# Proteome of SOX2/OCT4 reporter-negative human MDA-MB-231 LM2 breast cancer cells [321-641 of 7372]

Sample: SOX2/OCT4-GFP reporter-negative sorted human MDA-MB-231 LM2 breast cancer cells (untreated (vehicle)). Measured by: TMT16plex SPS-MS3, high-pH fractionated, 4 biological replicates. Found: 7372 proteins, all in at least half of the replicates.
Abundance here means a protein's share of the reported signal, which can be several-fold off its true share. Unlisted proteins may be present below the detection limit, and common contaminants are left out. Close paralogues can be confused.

Gene	Protein name	Amount (ppm)
MYO6	Unconventional myosin-VI	470
MARS1	Methionine--tRNA ligase, cytoplasmic	470
TMF1	TATA element modulatory factor	470
ERC1	ELKS/Rab6-interacting/CAST family member 1	470
HDGF	cDNA, FLJ96580, highly similar to Homo sapiens hepatoma-derived growth factor (high-mobility group protein 1-like) (HDGF), mRNA	470
DNAJC13	DnaJ homolog subfamily C member 13	470
NONO	cDNA FLJ76817, highly similar to Homo sapiens non-POU domain containing, octamer-binding (NONO), mRNA	470
SF3B2	Splicing factor 3B subunit 2	470
FAM120A	Constitutive coactivator of PPAR-gamma-like protein 1	470
NRDC	Nardilysin	470
EIF5A	Eukaryotic translation initiation factor 5A-1	470
PHF3	PHD finger protein 3	470
NUP153	Nuclear pore complex protein Nup153	470
UBR5	E3 ubiquitin-protein ligase UBR5	470
TXNRD1	cDNA FLJ56075, highly similar to Thioredoxin reductase 1, cytoplasmic	470
HERC2	E3 ubiquitin-protein ligase HERC2	470
OSBP	Oxysterol-binding protein 1	470
PPP1R12A	Protein phosphatase 1 regulatory subunit 12A	470
NCAPG	Condensin complex subunit 3	460
RIF1	Telomere-associated protein RIF1	460
ATP2B1	Plasma membrane calcium-transporting ATPase 1	460
RAI14	Ankycorbin	460
HNRNPH1	Heterogeneous nuclear ribonucleoprotein H	460
LMNB2	Lamin-B2	460
UGGT1	UDP-glucose:glycoprotein glucosyltransferase 1	460
FAM129A	Chromosome 1 open reading frame 24, isoform CRA_a	460
CYFIP1	Cytoplasmic FMR1 interacting protein 1 isoform A	460
RPL7	Large ribosomal subunit protein uL30	460
DHX29	ATP-dependent RNA helicase DHX29	460
UNC45A	Protein unc-45 homolog A	460
RPL7A	Large ribosomal subunit protein eL8	460
RPL11	Large ribosomal subunit protein uL5	460
LTA4H	Leukotriene A(4) hydrolase	460
RPL23	Large ribosomal subunit protein uL14	460
OGT	UDP-N-acetylglucosamine--peptide N-acetylglucosaminyltransferase 110 kDa subunit	460
PSMC5	Testicular tissue protein Li 149	460
PGD	6-phosphogluconate dehydrogenase, decarboxylating	460
GTF2I	cDNA FLJ55916, highly similar to General transcription factor II-I	460
STAT3	Signal transducer and activator of transcription 3	460
EIF3B	Eukaryotic translation initiation factor 3 subunit B	450
PSMC2	26S proteasome regulatory subunit 7	450
EIF3L	Eukaryotic translation initiation factor 3 subunit L	450
SRRT	Serrate RNA effector molecule homolog	450
ARCN1	Coatomer subunit delta	450
MTR	Methionine synthase	450
MDN1	Midasin	450
GLG1	Golgi apparatus protein 1	450
PSMA1	Proteasome subunit alpha type-1	450
PPA1	Epididymis secretory sperm binding protein Li 66p	450
DOCK7	Dedicator of cytokinesis protein 7	450
PUF60	Poly(U)-binding-splicing factor PUF60	450
GARS1	Glycine--tRNA ligase	450
CAPZB	cDNA, FLJ93598, highly similar to Homo sapiens capping protein (actin filament) muscle Z-line, beta (CAPZB), mRNA	450
ITGA6	Integrin alpha-6	440
TOP2B	DNA topoisomerase 2-beta	440
DIDO1	Death-inducer obliterator 1	440
ACIN1	Apoptotic chromatin condensation inducer in the nucleus	440
ROCK1	Rho-associated protein kinase	440
H3BNC9	Cytoplasmic polyadenylation element-binding protein 1	440
RPL4	Large ribosomal subunit protein uL4	440
EIF3C	Eukaryotic translation initiation factor 3 subunit C	440
AP2A1	AP-2 complex subunit alpha-1	440
EPS15L1	Epidermal growth factor receptor substrate 15-like 1	440
PTPN23	Tyrosine-protein phosphatase non-receptor type 23	440
STAT1	Signal transducer and activator of transcription 1-alpha/beta	440
GPI	Glucose-6-phosphate isomerase	440
USP5	Ubiquitin carboxyl-terminal hydrolase 5	440
PEBP1	Epididymis secretory protein Li 34	440
YLPM1	YLP motif-containing protein 1	430
RPL5	60S ribosomal protein L5	430
EIF3E	Eukaryotic translation initiation factor 3 subunit E	430
GOT1	Aspartate aminotransferase, cytoplasmic	430
ETF1	Eukaryotic peptide chain release factor subunit 1	430
A0A384MTI6	Epididymis secretory sperm binding protein	430
KNTC1	Kinetochore-associated protein 1	430
TOP1	DNA topoisomerase 1	430
B4DJ30	cDNA FLJ61290, highly similar to Neutral alpha-glucosidase AB	430
HMGA1	High mobility group protein HMG-I/HMG-Y	430
PAK2	Serine/threonine-protein kinase PAK 2	430
NT5E	5'-nucleotidase, ecto (CD73), isoform CRA_a	430
UAP1	UDP-N-acetylhexosamine pyrophosphorylase	430
CDC27	Cell division cycle 27, isoform CRA_c	430
RPA1	Replication protein A 70 kDa DNA-binding subunit	430
SSRP1	FACT complex subunit SSRP1	430
TPM3	cDNA, FLJ96568, highly similar to Homo sapiens tropomyosin 3 (TPM3), mRNA	430
U2SURP	U2 snRNP-associated SURP motif-containing protein	420
EEF1D	EEF1D protein	420
MIA3	Transport and Golgi organization protein 1 homolog	420
SUGP2	Splicing factor, arginine/serine-rich 14, isoform CRA_a	420
SPAG9	C-Jun-amino-terminal kinase-interacting protein 4	420
NOLC1	Nucleolar and coiled-body phosphoprotein 1	420
GLOD4	Glyoxalase domain-containing protein 4	420
SWAP70	Switch-associated protein 70	420
FLII	Protein flightless-1 homolog	420
CEP170	Centrosomal protein of 170 kDa	420
STAU1	Double-stranded RNA-binding protein Staufen homolog 1	420
AGL	Amylo-1, 6-glucosidase, 4-alpha-glucanotransferase (Glycogen debranching enzyme, glycogen storage disease type III), isoform CRA_b	420
EZR	Ezrin	420
RPS3	Small ribosomal subunit protein uS3	420
EEF1B2	Eukaryotic translation elongation factor 1 beta 2, isoform CRA_a	420
PUM3	Pumilio homolog 3	420
FKBP4	Peptidyl-prolyl cis-trans isomerase FKBP4	420
CARS1	Cysteine--tRNA ligase, cytoplasmic	420
NCBP1	Nuclear cap-binding protein subunit 1	420
ACSL4	Long-chain-fatty-acid--CoA ligase 4	420
TRIM33	Tripartite motif-containing 33, isoform CRA_a	410
CTR9	RNA polymerase-associated protein CTR9 homolog	410
GTPBP4	GTP-binding protein 4	410
XPOT	cDNA FLJ75831, highly similar to Homo sapiens exportin, tRNA (nuclear export receptor for tRNAs) (XPOT), mRNA	410
AP3B1	AP-3 complex subunit beta	410
RABGAP1	Rab GTPase-activating protein 1	410
RAB3GAP1	RAB3 GTPase activating protein subunit 1	410
CAVIN1	Caveolae-associated protein 1	410
RPS2	Ribosomal protein S2	410
ERCC6L	DNA excision repair protein ERCC-6-like	410
NOMO3	Nodal modulator 3	410
IPO7	Importin-7	410
PAICS	Phosphoribosylaminoimidazole carboxylase, phosphoribosylaminoimidazole succinocarboxamide synthetase, isoform CRA_c	410
MYCBP2	E3 ubiquitin-protein ligase MYCBP2	410
ARF1	ADP-ribosylation factor 1, isoform CRA_a	410
PRDX6	Peroxiredoxin-6	410
PPP6R3	Serine/threonine-protein phosphatase 6 regulatory subunit 3	410
MCM5	DNA helicase	410
SEC24C	Protein transport protein Sec24C	410
PTPN1	Tyrosine-protein phosphatase non-receptor type	410
YBX1	Y-box-binding protein 1	400
EIF5	Eukaryotic translation initiation factor 5, isoform CRA_b	400
PRPF6	Pre-mRNA-processing factor 6	400
APLP2	Amyloid beta precursor like protein 2	400
SACS	Sacsin	400
EIF2S2	Eukaryotic translation initiation factor 2, subunit 2 beta, 38kDa	400
DSTN	Epididymis luminal protein 32	400
MLLT4	Afadin	400
PREP	Prolyl endopeptidase	400
THRAP3	Thyroid hormone receptor-associated protein 3	400
PCM1	Pericentriolar material 1, isoform CRA_a	400
DDX18	RNA helicase	400
LIMA1	LIM domain and actin-binding protein 1	400
GSTP1	Epididymis secretory protein Li 22	400
SRP68	Signal recognition particle subunit SRP68	400
SBDS	Shwachman-Bodian-Diamond syndrome isoform 1	400
CLIC1	Chloride intracellular channel protein	400
ARAP1	Arf-GAP with Rho-GAP domain, ANK repeat and PH domain-containing protein 1	400
BPTF	Nucleosome-remodeling factor subunit BPTF	400
RBM14	RNA binding motif protein 14 isoform 1	400
CDC42BPB	CDC42 binding protein kinase beta (DMPK-like), isoform CRA_a	400
YWHAQ	14-3-3 protein theta	400
ACTR3	ARP3 actin-related protein 3 homolog (Yeast), isoform CRA_a	400
CAPN2	cDNA, FLJ96158, highly similar to Homo sapiens calpain 2, (m/II) large subunit (CAPN2), mRNA	400
GMPS	GMP synthase [glutamine-hydrolyzing]	400
NUP107	Nuclear pore complex protein Nup107	400
KARS1	Lysine--tRNA ligase	390
JAK1	Tyrosine-protein kinase JAK1	390
SYMPK	Symplekin	390
IDE	Insulin-degrading enzyme	390
PLXNB2	Plexin-B2	390
MYO1B	Unconventional myosin-Ib	390
CLUH	Clustered mitochondria protein homolog	390
RRP12	cDNA FLJ12434 fis, clone NT2RM1000037, highly similar to Homo sapiens KIAA0690 protein	390
LARP1	La-related protein 1	390
NME1-NME2	Nucleoside diphosphate kinase	390
LARP4B	La-related protein 4B	390
RBM39	Uncharacterized protein DKFZp781C0423	390
RB1	Retinoblastoma 1 (Including osteosarcoma), isoform CRA_a	390
SRRM2	Testicular secretory protein Li 53	390
TPX2		390
EGFR	Epidermal growth factor receptor	390
PDIA3	Protein disulfide-isomerase	390
MSH2	DNA mismatch repair protein Msh2	390
AHCTF1	Protein ELYS	390
CORO1C	Coronin	390
XPO5	cDNA FLJ78655, highly similar to Homo sapiens exportin 5 (XPO5), mRNA	390
XRN2	5'-3' exoribonuclease	390
DNM1L	Dynamin 1-like, isoform CRA_a	390
PSIP1	PC4 and SFRS1-interacting protein	390
DOCK5	Dedicator of cytokinesis protein 5	390
TRIP12	E3 ubiquitin-protein ligase TRIP12	390
DYNC1LI1	Cytoplasmic dynein 1 light intermediate chain 1	390
DDX23	DEAD (Asp-Glu-Ala-Asp) box polypeptide 23, isoform CRA_b	390
NARS1	Asparagine--tRNA ligase, cytoplasmic	390
NPEPPS	Aminopeptidase	390
URB1	Nucleolar pre-ribosomal-associated protein 1	380
KDM3B	Lysine-specific demethylase 3B	380
KIF11	cDNA, FLJ95005, highly similar to Homo sapiens kinesin family member 11 (KIF11), mRNA	380
CKAP4	Cytoskeleton-associated protein 4, isoform CRA_c	380
HSD17B4	cDNA, FLJ92803, highly similar to Homo sapiens hydroxysteroid (17-beta) dehydrogenase 4 (HSD17B4), mRNA	380
AKAP13	A-kinase anchor protein 13	380
ST13	Hsc70-interacting protein	380
ITGB4	Integrin beta	380
KIF2C	Kinesin-like protein	380
UACA	Uveal autoantigen with coiled-coil domains and ankyrin repeats	380
NUP188	Nucleoporin NUP188	380
CDK1	Cyclin-dependent kinase 1	380
SEPTIN7	Septin-7	380
PGM1	cDNA FLJ51818, highly similar to Phosphoglucomutase-1	380
GBF1	Golgi-specific brefeldin A-resistance guanine nucleotide exchange factor 1	380
RNPEP	Aminopeptidase B	380
TRIM25	E3 ubiquitin/ISG15 ligase TRIM25	380
ARHGAP29	ARHGAP29	380
CCAR1	Cell division cycle and apoptosis regulator protein 1	380
JMJD1C	Probable JmjC domain-containing histone demethylation protein 2C	380
HNRNPUL1	Heterogeneous nuclear ribonucleoprotein U-like protein 1	380
CDK11B	Cyclin-dependent kinase 11B	380
SPEN	Msx2-interacting protein	380
RPL9	Large ribosomal subunit protein uL6	380
GDI1	Rab GDP dissociation inhibitor	380
BICD2	Protein bicaudal D homolog 2	370
NAP1L4	cDNA, FLJ79447, highly similar to Nucleosome assembly protein 1-like 4	370
BLOC1S5-TXNDC5	TXNDC5 protein	370
ADNP	Activity-dependent neuroprotector homeobox protein	370
SEC31A	Protein transport protein Sec31A	370
NAT10	RNA cytidine acetyltransferase	370
HNRNPH3	Heterogeneous nuclear ribonucleoprotein H3	370
NOP58	Nucleolar protein 58	370
NKRF	NF-kappaB repressing factor	370
TRRAP	Transformation/transcription domain-associated protein	370
CRYBG3	Very large A-kinase anchor protein	370
KIF15	Kinesin-like protein KIF15	370
SERBP1	SERPINE1 mRNA-binding protein 1	370
CNN2	Calponin	370
RPS10	Small ribosomal subunit protein eS10	370
PXN	Paxillin	370
ERAP1	Endoplasmic reticulum aminopeptidase 1	370
INF2	Inverted formin-2	370
ANKFY1	Rabankyrin-5	370
PLEKHA5	Pleckstrin homology domain-containing family A member 5	370
ASCC3	Activating signal cointegrator 1 complex subunit 3	370
ERBIN	Erbin	370
KIF1BP	KIF1-binding protein	370
RTCB	RNA-splicing ligase RtcB homolog	370
CALU	CALU protein	370
FTSJ3	pre-rRNA 2'-O-ribose RNA methyltransferase FTSJ3	370
ASNS	Asparagine synthetase [glutamine-hydrolyzing]	370
CUL2	Cullin-2	370
PNN	Pinin	360
PPP5C	Serine/threonine-protein phosphatase	360
RPN1	Dolichyl-diphosphooligosaccharide--protein glycosyltransferase subunit 1	360
CCAR2	Cell cycle and apoptosis regulator protein 2	360
LAP3	Cytosol aminopeptidase	360
PSMD3	26S proteasome non-ATPase regulatory subunit 3	360
UBE2O	(E3-independent) E2 ubiquitin-conjugating enzyme	360
HELZ2	3'-5' exoribonuclease HELZ2	360
NUDCD1	NudC domain-containing protein 1	360
MCM6	DNA replication licensing factor MCM6	360
SLTM	SAFB-like transcription modulator	360
PFAS	Phosphoribosylformylglycinamidine synthase	360
ARFGEF2	Brefeldin A-inhibited guanine nucleotide-exchange protein 2	360
NUP155	Nucleoporin 155kDa, isoform CRA_a	360
HADHA	Trifunctional enzyme subunit alpha, mitochondrial	360
RUVBL1	RuvB-like helicase	360
EIF3I	Eukaryotic translation initiation factor 3 subunit I	360
MYO18A	Unconventional myosin-XVIIIa	360
MCM4	DNA helicase	360
PUM1	Pumilio homolog 1 (Drosophila), isoform CRA_c	360
AHSA1	Activator of 90 kDa heat shock protein ATPase homolog 1	360
FKBP5	Peptidyl-prolyl cis-trans isomerase FKBP5	360
VDAC2	Voltage-dependent anion channel 2, isoform CRA_a	360
AHNAK2	Protein AHNAK2	360
MTDH	Metadherin, isoform CRA_a	360
STAG2	Uncharacterized protein DKFZp686C21148	360
PLAA	Phospholipase A-2-activating protein	360
PDCD6IP	Dopamine receptor interacting protein 4	360
ANP32E	Acidic leucine-rich nuclear phosphoprotein 32 family member E	360
EIF2A	Eukaryotic translation initiation factor 2A	360
SAR1A	Small COPII coat GTPase SAR1A	360
FERMT2	Pleckstrin homology domain containing, family C (With FERM domain) member 1, isoform CRA_b	360
EHBP1	EH domain binding protein 1, isoform CRA_a	360
SIN3A	Paired amphipathic helix protein Sin3a	350
CIP2A	Protein CIP2A	350
SEC16A	Protein transport protein Sec16A	350
RCN1	Reticulocalbin-1	350
PPP2R1A	cDNA FLJ53296, highly similar to Serine/threonine-protein phosphatase 2A 65 kDa regulatory subunit A alpha isoform	350
TRIP10	Cdc42-interacting protein 4	350
RPL10A	Large ribosomal subunit protein uL1	350
NNT	NAD(P) transhydrogenase, mitochondrial	350
CAMSAP1	Calmodulin-regulated spectrin-associated protein 1	350
GOLIM4	Golgi integral membrane protein 4	350
PPID	PPID protein	350
ILF2	Interleukin enhancer-binding factor 2	350
SNRNP70	Small nuclear ribonucleoprotein 70kDa polypeptide (RNP antigen), isoform CRA_b	350
NAP1L1	Nucleosome assembly protein 1-like 1	350
TMPO	Lamina-associated polypeptide 2, isoform alpha	350
ANKRD17	Ankyrin repeat domain-containing protein 17	350
DIAPH3	Protein diaphanous homolog 3	350
DDX42	ATP-dependent RNA helicase DDX42	350
DDX24	ATP-dependent RNA helicase DDX24	350
ARPC2	Actin-related protein 2/3 complex subunit 2	350
MTOR	Serine/threonine-protein kinase mTOR	350
XPO7	Exportin-7	350
RIGI	Antiviral innate immune response receptor RIG-I	350
CHD8	Chromodomain-helicase-DNA-binding protein 8	350
LRRFIP1	Leucine-rich repeat flightless-interacting protein 1	350
UGP2	UTP--glucose-1-phosphate uridylyltransferase	350
PHIP	PH-interacting protein	350
RAP1GDS1	Rap1 GTPase-GDP dissociation stimulator 1	350
NOP56	Nucleolar protein 56	350
NCAPH	Condensin complex subunit 2	340
ARHGAP18	Rho GTPase activating protein	340
PARP4	Protein mono-ADP-ribosyltransferase PARP4	340
NDC80	Kinetochore protein NDC80 homolog	340
RPS19	Small ribosomal subunit protein eS19	340
HNRNPF	Heterogeneous nuclear ribonucleoprotein F	340
OPA1	Mitochondrial dynamin-like 120 kDa protein	340
SCFD1	Sec1 family domain-containing protein 1	340
RPL19	Large ribosomal subunit protein eL19	340
C14orf166	RNA transcription, translation and transport factor protein	340
NCKAP1	Nck-associated protein 1	340
TJP1	Tight junction protein 1 (Zona occludens 1), isoform CRA_a	340
ATXN2L	Ataxin-2-like protein	340
PAPSS2	3'-phosphoadenosine 5'-phosphosulfate synthase 2, isoform CRA_b	340
GFPT1	Glutamine--fructose-6-phosphate aminotransferase [isomerizing] 1	340
POLD1	DNA polymerase	340
OSBPL8	Oxysterol-binding protein-related protein 8	340
GCC2	GRIP and coiled-coil domain-containing protein 2	340
RNF20	E3 ubiquitin-protein ligase BRE1A	340
DKC1	H/ACA ribonucleoprotein complex subunit DKC1	340
PDLIM7	PDZ and LIM domain protein 7	340
LUZP1	Leucine zipper protein 1, isoform CRA_a	340
BAZ1A	Bromodomain adjacent to zinc finger domain protein 1A	340
DHX30	ATP-dependent RNA helicase DHX30	340
ATP5B	ATP synthase subunit beta	340